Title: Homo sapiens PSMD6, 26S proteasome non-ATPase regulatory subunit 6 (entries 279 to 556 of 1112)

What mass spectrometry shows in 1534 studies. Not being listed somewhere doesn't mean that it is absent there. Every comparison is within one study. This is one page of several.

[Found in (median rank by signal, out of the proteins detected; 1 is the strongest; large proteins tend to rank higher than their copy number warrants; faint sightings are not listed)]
- dental pulp stem cells; no. 630 of 4400 (1 study)
- Huh7 cells; no. 800 of 7000 (12 studies, middle half 710 to 890)
- mesenchymal stem cells; no. 660 of 4800 (4 studies, 360 to 830)
- nasal mucosa; no. 600 of 4000 (1 study)
- pancreatic β-like cell spheroids; no. 470 of 2400 (1 study)
- bone marrow plasma cells; no. 670 of 4900 (2 studies, 500 to 850)
- pancreatic stellate cells; no. 500 of 2800 (2 studies, 380 to 630)
- SK-N-SH cells (Homo sapiens with Japanese encephalitis virus); no. 540 of 3200 (1 study)
- UT-7 cells; no. 740 of 5900 (1 study)
- H4 cells; no. 690 of 5100 (1 study)
- SET-2 cells; no. 740 of 5900 (1 study)
- DLD-1 cells; no. 630 of 4200 (8 studies, middle half 540 to 780)
- A2780 cells; no. 830 of 7300 (3 studies, 750 to 840)
- neural stem cells; no. 890 of 8400 (2 studies, 800 to 980)
- red blood cells; no. 270 of 760 (5 studies, 200 to 440)
- PNT1A cells; no. 710 of 5300 (1 study)
- NT2-D1 cells; no. 680 of 4800 (1 study)
- cortical plate; no. 500 of 2600 (1 study)
- 2102Ep cells; no. 550 of 3200 (1 study)
- MDA-MB-231 cells; no. 630 of 4200 (39 studies, middle half 530 to 820)
- induced neurons; no. 750 of 5900 (5 studies, 580 to 2100)
- GP2d cells; no. 770 of 6200 (1 study)
- NCI-H2030 cells; no. 790 of 6500 (2 studies, 680 to 900)
- COR-L24 cells; no. 900 of 8500 (1 study)
- KARPAS-45 cells; no. 570 of 3400 (1 study)
- prostate cancer organoids; no. 830 of 7100 (1 study)
- THP-1 cells (Homo sapiens with Semliki Forest virus); no. 690 of 4900 (1 study)
- liver endothelial cells; no. 900 of 8400 (1 study)
- Patu-T cells; no. 520 of 2800 (1 study)
- pericytes (Homo sapiens with Human immunodeficiency virus 1 with Severe acute respiratory syndrome coronavirus 2); no. 790 of 6500 (1 study)
- PLB-985 cells; no. 760 of 5900 (1 study)
- osteoblasts; no. 830 of 7100 (1 study)
- Caco-2 cells; no. 690 of 4900 (6 studies, 220 to 1200)
- cardiac fibroblasts; no. 560 of 3200 (2 studies, 450 to 670)
- ACH-3P cells; no. 510 of 2600 (1 study)
- P12-ICHIKAWA cells; no. 580 of 3300 (1 study)
- OCI cells; no. 530 of 2900 (1 study)
- naive pluripotent stem cells; no. 660 of 4300 (1 study)
- skull bone marrow; no. 660 of 4300 (1 study)
- giant cell tumor of bone cells; no. 840 of 7000 (1 study)
- ChiPS4 cells; no. 620 of 3900 (1 study)
- cultured breast cell line; no. 840 of 6900 (1 study)
- SNU-387 cells; no. 800 of 6300 (2 studies, 590 to 1000)
- dermal fibroblasts; no. 730 of 5300 (10 studies, middle half 640 to 970)
- RPE1 cells; no. 560 of 3000 (5 studies, 450 to 760)
- iPSC-derived podocytes; no. 590 of 3400 (1 study)
- RCC4 cells; no. 800 of 6300 (1 study)
- blood outgrowth endothelial cells; no. 920 of 8300 (1 study)
- neurons; no. 770 of 5800 (1 study)
- ME-1 cells; no. 770 of 5800 (1 study)
- iPS cells; no. 590 of 3400 (5 studies, 440 to 1100)
- meibomian gland carcinoma cells; no. 620 of 3800 (1 study)
- MV4-11 cells; no. 810 of 6300 (6 studies, 560 to 1000)
- NCI-H838 cells; no. 570 of 3100 (1 study)
- astrocytes; no. 640 of 4000 (3 studies, 560 to 690)
- NB1 cells; no. 930 of 8300 (2 studies, 910 to 950)
- LUHMES cells; no. 700 of 4700 (2 studies, 560 to 840)
- medulloblastoma tumor; no. 930 of 8300 (1 study)
- sperm; no. 520 of 2600 (9 studies, middle half 480 to 670)
- pericytes (Homo sapiens with Severe acute respiratory syndrome coronavirus 2); no. 830 of 6500 (1 study)
- medulloblastoma; no. 900 of 7700 (2 studies)
- CA1 region of hippocampus; no. 750 of 5300 (1 study)
- epidermis; no. 490 of 2300 (3 studies, 370 to 700)
- A375R cells; no. 770 of 5600 (1 study)
- hematopoietic stem cells; no. 610 of 3500 (1 study)
- DKFZ-BT40 cells; no. 780 of 5600 (1 study)
- HL-60 cells; no. 700 of 4600 (6 studies, 430 to 1800)
- NCI-H660 cells; no. 1000 of 9500 (1 study)
- HEL cells; no. 760 of 5500 (1 study)
- LNCaP AI cells; no. 850 of 6700 (1 study)
- Calu-3 cells; no. 890 of 7400 (2 studies, 750 to 1000)
- THP-1 macrophages; no. 720 of 4800 (9 studies, middle half 700 to 800)
- fibroblasts (Homo sapiens with human cytomegalovirus); no. 840 of 6600 (1 study)
- articular chondrocytes; no. 880 of 7200 (1 study)
- MOLT-16 cells; no. 600 of 3400 (1 study)
- AC16 cells; no. 840 of 6500 (2 studies, 690 to 980)
- SK-N-SH cells; no. 600 of 3300 (1 study)
- Huh7 cells (Homo sapiens with Severe acute respiratory syndrome coronavirus 2); no. 800 of 5900 (2 studies, 670 to 930)
- Ewing sarcoma cells; no. 890 of 7300 (1 study)
- blastocyst; no. 790 of 5800 (1 study)
- HFF-1 cells (Homo sapiens with Monkeypox virus); no. 580 of 3000 (1 study)
- iPSC-derived astrocytes; no. 860 of 6800 (4 studies, 330 to 1100)
- pancreatic cancer cells; no. 830 of 6300 (3 studies, 450 to 1500)
- SUM159PT cells; no. 780 of 5600 (6 studies, 390 to 1100)
- lymphoblastoid cells; no. 630 of 3600 (2 studies, 460 to 800)
- choroid plexus organoids; no. 840 of 6300 (1 study)
- MOLT-4 cells; no. 790 of 5600 (2 studies, 680 to 900)
- prefrontal cortex; no. 980 of 8500 (1 study)
- leukemic stem/progenitor cells; no. 940 of 7800 (1 study)
- melanoma; no. 900 of 7300 (3 studies, 620 to 1800)
- gingival fibroblasts (Homo sapiens with Human alphaherpesvirus 1); no. 760 of 5200 (1 study)
- mobilized peripheral blood CD34+ cells; no. 970 of 8300 (1 study)
- H292 cells; no. 440 of 1700 (1 study)
- SaOS-2 cells; no. 780 of 5400 (2 studies, 720 to 840)
- endothelial cells; no. 550 of 2700 (2 studies, 440 to 660)
- LM3 cells; no. 770 of 5300 (1 study)
- bone marrow mesenchymal stem cells; no. 670 of 4000 (3 studies, 490 to 720)
- myoblasts (Homo sapiens with Zika virus); no. 610 of 3300 (1 study)
- SW480 and SW620 cells; no. 650 of 3700 (1 study)
- HFE cells; no. 440 of 1700 (1 study)
- PC-3 cells; no. 810 of 5800 (10 studies, middle half 660 to 900)
- aortic smooth muscle cells; no. 780 of 5300 (1 study)
- MDA-MB-468 cells; no. 800 of 5600 (5 studies, 580 to 1000)
- neuroblastoma cells; no. 560 of 2700 (2 studies, 430 to 680)
- HMC3 cells; no. 960 of 8100 (2 studies, 530 to 1400)
- CD4+ CAR-T cells; no. 770 of 5100 (1 study)
- double-positive cells; no. 820 of 5800 (1 study)
- K029A cells; no. 880 of 6600 (1 study)
- cancer cell lines; no. 900 of 6900 (2 studies, 800 to 1000)
- NCM460 cells; no. 400 of 1300 (1 study)
- THP-1 cells; no. 720 of 4400 (20 studies, middle half 590 to 850)
- SK-N-BE(2)-C cells; no. 740 of 4700 (1 study)
- U2OS cells; no. 750 of 4800 (20 studies, middle half 540 to 1000)
- gastric cancer cell lines; no. 940 of 7500 (1 study)
- DKFZ-BT66 cells; no. 820 of 5700 (1 study)
- SK-N-BE(2) cells; no. 880 of 6600 (2 studies, 600 to 1200)
- naive T cells; no. 800 of 5400 (1 study)
- thrombus; no. 460 of 1800 (2 studies, 430 to 490)
- SEM cells; no. 990 of 8100 (1 study)
- WPMY-1 cells; no. 610 of 3100 (1 study)
- HCC1937 cells; no. 700 of 4100 (1 study)
- WI-38 cells; no. 550 of 2500 (1 study)
- induced hepatocytes; no. 840 of 5900 (1 study)
- KYSE-270 cells; no. 1000 of 8300 (1 study)
- Purkinje cells; no. 640 of 3400 (1 study)
- entorhinal cortex; no. 770 of 4800 (1 study)
- WaGa cells (Homo sapiens with Merkel cell polyomavirus); no. 720 of 4200 (1 study)
- adipocytes; no. 680 of 3700 (2 studies, 450 to 900)
- HSB-2 cells; no. 640 of 3300 (1 study)
- imBMEP-A cells; no. 660 of 3500 (1 study)
- HSMM-C3 cells; no. 720 of 4100 (1 study)
- T47D cells; no. 730 of 4300 (8 studies, middle half 580 to 780)
- Panc-1 cells; no. 840 of 5600 (8 studies, middle half 750 to 1000)
- KM12L4a cells; no. 840 of 5600 (1 study)
- keratinocytes; no. 720 of 4100 (6 studies, 460 to 1200)
- hepatocyte-like cells; no. 650 of 3300 (1 study)
- neural progenitor cells; no. 860 of 5700 (5 studies, 380 to 990)
- dentate gyrus; no. 790 of 4900 (1 study)
- JSQ-3 cells; no. 650 of 3300 (1 study)
- bone marrow mesenchymal progenitor cells; no. 670 of 3500 (1 study)
- soleus muscle; no. 780 of 4700 (2 studies, 740 to 820)
- MOLM-13 cells; no. 790 of 4800 (4 studies, 560 to 1000)
- HPAF-II cells; no. 590 of 2700 (3 studies, 550 to 770)
- HD-MB03 cells; no. 750 of 4300 (2 studies, 670 to 820)
- OVCAR-3 cells; no. 970 of 7300 (3 studies, 370 to 1000)
- SiHa cells (Homo sapiens with Human papillomavirus type 16); no. 710 of 3900 (1 study)
- ES-2 cells; no. 800 of 4800 (1 study)
- MelJuSo cells; no. 810 of 5000 (2 studies, 420 to 1200)
- exocrine pancreas; no. 870 of 5800 (2 studies, 660 to 1100)
- A673 cells; no. 880 of 5900 (2 studies, 770 to 1000)
- triple-negative breast cancer cells; no. 550 of 2300 (1 study)
- MD55A3 cells; no. 1000 of 7700 (1 study)
- T cells; no. 700 of 3700 (7 studies, 520 to 1200)
- A431 cells; no. 900 of 6200 (4 studies, 710 to 1200)
- trophoblast stem cells; no. 830 of 5200 (2 studies, 820 to 840)
- RPTEC/TERT1 cells; no. 670 of 3300 (2 studies, 600 to 740)
- low-grade serous ovarian cancer cells; no. 670 of 3400 (1 study)
- iPSC-derived cardiomyocyte differentiation culture; no. 760 of 4400 (1 study)
- stratum corneum; no. 690 of 3500 (1 study)
- granulosa cells; no. 730 of 4000 (4 studies, 580 to 1500)
- OCI-AML3 cells; no. 760 of 4300 (3 studies, 450 to 880)
- craniopharyngioma; no. 700 of 3600 (1 study)
- CD4+CCR6+ T cells; no. 820 of 5000 (1 study)
- brain organoids (Homo sapiens with Oropouche virus); no. 840 of 5200 (1 study)
- ALL-SIL cells; no. 670 of 3300 (1 study)
- bone marrow stromal stem cells; no. 710 of 3700 (1 study)
- embryo; no. 400 of 1200 (1 study)
- HFFF2 cells (Homo sapiens with Human betaherpesvirus 5); no. 970 of 6800 (1 study)
- DU145 cells; no. 930 of 6200 (2 studies, 910 to 950)
- THP-1 cells (Homo sapiens with Mycobacterium marinum); no. 650 of 3100 (1 study)
- SUP-T1 cells; no. 610 of 2700 (2 studies, 560 to 670)
- RPMI-8226 cells; no. 820 of 4900 (3 studies, 390 to 1000)
- HT-29 cells; no. 1000 of 7100 (6 studies, 550 to 2500)
- head and neck squamous cell carcinoma tumor; no. 1100 of 9200 (1 study)
- SW1710 cells; no. 600 of 2500 (1 study)
- SCC61 cells; no. 680 of 3300 (1 study)
- Tig120 fibroblasts; no. 700 of 3500 (1 study)
- gingival crevicular fluid (Homo sapiens with microbial community); no. 590 of 2500 (1 study)
- PANC-1 and stellate cell co-culture; no. 560 of 2200 (1 study)
- ARPE-19 cells; no. 970 of 6600 (2 studies, 860 to 1100)
- OVCAR-8 cells; no. 930 of 6000 (3 studies, 750 to 1300)
- Panc 10.05 cells; no. 890 of 5500 (1 study)
- Caki-1 cells; no. 630 of 2800 (2 studies, 490 to 780)
- bone marrow mesenchymal stromal cells; no. 840 of 4800 (2 studies, 600 to 1100)
- prostate cancer cells; no. 1100 of 8400 (2 studies, 1000 to 1200)
- osteosarcoma cells; no. 1000 of 7100 (1 study)
- colon organoids; no. 700 of 3300 (3 studies, 460 to 980)
- podocytes; no. 620 of 2700 (2 studies, 570 to 680)
- A431/CCKBR cells; no. 720 of 3500 (1 study)
- 92-1 cells; no. 660 of 2900 (1 study)
- skin tumor; no. 980 of 6500 (1 study)
- activated CD4+ T cells; no. 710 of 3400 (1 study)
- PeTa cells; no. 740 of 3700 (1 study)
- mature monocyte-derived dendritic cells (Homo sapiens with human herpesvirus 1); no. 740 of 3800 (1 study)
- thymus; no. 670 of 3100 (1 study)
- stem cell-derived cardiomyocyte aggregates; no. 770 of 4000 (1 study)
- JHOC-5 cells; no. 1000 of 6900 (2 studies, 790 to 1200)
- KGN cells; no. 780 of 4100 (3 studies, 580 to 860)
- MCF10A cells; no. 820 of 4500 (10 studies, middle half 700 to 1100)
- macrophages; no. 740 of 3600 (2 studies, 540 to 930)
- trophectoderm stem cells; no. 670 of 3000 (1 study)
- NIH:OVCAR-3 cells; no. 860 of 4900 (1 study)
- skin fibroblasts; no. 780 of 4100 (9 studies, middle half 660 to 960)
- coronary artery endothelial cells; no. 770 of 3900 (4 studies, 460 to 1300)
- H1944 cells; no. 640 of 2700 (1 study)
- HepG2 cells; no. 950 of 5800 (21 studies, middle half 690 to 1000)
- cholangiocytes; no. 1100 of 7500 (1 study)
- HFFF-TERT fibroblasts (Homo sapiens with Human betaherpesvirus 5); no. 1000 of 7000 (2 studies, 990 to 1100)
- pelvis bone marrow; no. 920 of 5500 (1 study)
- RD cells; no. 1100 of 7700 (2 studies, 970 to 1200)
- LM2 cells; no. 1100 of 7400 (1 study)
- vertebra bone marrow; no. 920 of 5400 (1 study)
- IGROV1 cells; no. 900 of 5200 (1 study)
- CD34+ hematopoietic stem/progenitor cells; no. 1000 of 7000 (1 study)
- iPSC-derived microglia; no. 860 of 4800 (4 studies, 680 to 1000)
- perirhinal cortex; no. 880 of 4900 (1 study)
- C-33 A cells; no. 460 of 1400 (1 study)
- fibroblasts (Homo sapiens with Human betaherpesvirus 5); no. 1000 of 6900 (1 study)
- myoblasts; no. 650 of 2700 (2 studies, 630 to 680)
- SQ20B cells; no. 720 of 3200 (1 study)
- ovarian tumor; no. 1100 of 7300 (3 studies, 800 to 1600)
- hippocampal graft (Homo sapiens with Mus musculus); no. 1100 of 7600 (1 study)
- iPSC-derived midbrain dopaminergic neurons; no. 1000 of 6800 (2 studies, 930 to 1200)
- low-density neutrophils; no. 720 of 3200 (1 study)
- myotubes; no. 640 of 2500 (3 studies, 610 to 1100)
- HMEC-1 cells; no. 730 of 3300 (1 study)
- skeletal muscle organoids; no. 380 of 920 (1 study)
- RD cells (Homo sapiens with Enterovirus A71); no. 650 of 2600 (1 study)
- vertebra; no. 960 of 5700 (1 study)
- TIG-3 cells; no. 1000 of 6700 (1 study)
- ventricular zone; no. 650 of 2600 (1 study)
- Ishikawa cells; no. 940 of 5400 (2 studies, 910 to 960)
- SGBS preadipocytes; no. 660 of 2600 (1 study)
- 143B cells; no. 870 of 4500 (1 study)
- H1688 cells; no. 600 of 2200 (1 study)
- pheochromocytoma cells; no. 780 of 3600 (1 study)
- semen; no. 550 of 1800 (1 study)
- pancreatic islets; no. 900 of 4700 (3 studies, 600 to 970)
- QBI-293 cells; no. 1100 of 7000 (1 study)
- NCI-H292 cells; no. 590 of 2000 (1 study)
- OKF6/TERT1 cells; no. 850 of 4100 (1 study)
- HPB-ALL cells; no. 750 of 3200 (1 study)
- jejunal enteroids; no. 1100 of 6700 (1 study)
- iPSC-derived cardiomyocytes; no. 900 of 4600 (8 studies, middle half 810 to 1200)
- testis; no. 830 of 3900 (2 studies, 640 to 1000)
- H226 cells; no. 750 of 3100 (1 study)
- induced regulatory T cells; no. 790 of 3500 (1 study)
- glioblastoma stem cells; no. 720 of 2900 (2 studies, 320 to 1100)
- monocyte-derived macrophages; no. 830 of 3900 (10 studies, middle half 740 to 1200)
- 3D intestinal model; no. 440 of 1100 (1 study)
- monocyte-derived mature dendritic cells (Homo sapiens with Human alphaherpesvirus 1); no. 840 of 3900 (1 study)
- monocyte-derived dendritic cells; no. 620 of 2100 (1 study)
- UPMM3 cells; no. 760 of 3200 (1 study)
- differentiated neurons; no. 760 of 3200 (1 study)
- NCH82 cells; no. 700 of 2600 (1 study)
- lung tumor; no. 950 of 4700 (5 studies, 650 to 1700)
- HaCaT cells (Homo sapiens with Human alphaherpesvirus 1); no. 1000 of 5800 (1 study)
- SF188 cells; no. 720 of 2800 (1 study)
- mature monocyte-derived dendritic cells (Homo sapiens with human herpesvirus 2); no. 860 of 3800 (1 study)
- nasal epithelium ALI culture; no. 910 of 4300 (1 study)
- intestinal epithelial cell monolayers; no. 1000 of 5500 (1 study)
- retina; no. 890 of 4100 (2 studies, 450 to 1300)
- nasal epithelium ALI culture (Homo sapiens with Severe acute respiratory syndrome coronavirus 2); no. 920 of 4300 (1 study)
- HCA2 fibroblasts; no. 620 of 2000 (1 study)
- pancreatic cancer cell lines; no. 830 of 3500 (1 study)
- MDA-MB-231-LM2 cells; no. 1000 of 5600 (1 study)
- NUGC cells; no. 670 of 2200 (1 study)
- CD34+ bone marrow cells; no. 900 of 4100 (1 study)
- luminal progenitor cells; no. 1100 of 5800 (1 study)
- cancer-associated fibroblasts; no. 1200 of 6700 (2 studies, 1000 to 1300)
- monocyte-derived mature dendritic cells (Homo sapiens with Human alphaherpesvirus 2); no. 880 of 3900 (1 study)
- sonicate fluid; no. 750 of 2700 (1 study)
- HaCaT cells; no. 810 of 3200 (8 studies, middle half 780 to 880)
- mature monocyte-derived dendritic cells; no. 880 of 3800 (1 study)
- peripheral blood mononuclear cells; no. 1100 of 5900 (5 studies, 700 to 1300)
- T2 cells; no. 980 of 4700 (1 study)
- pancreatic neuroendocrine neoplasm; no. 1200 of 7000 (1 study)
- AMO-1 cells; no. 900 of 3900 (2 studies, 770 to 1000)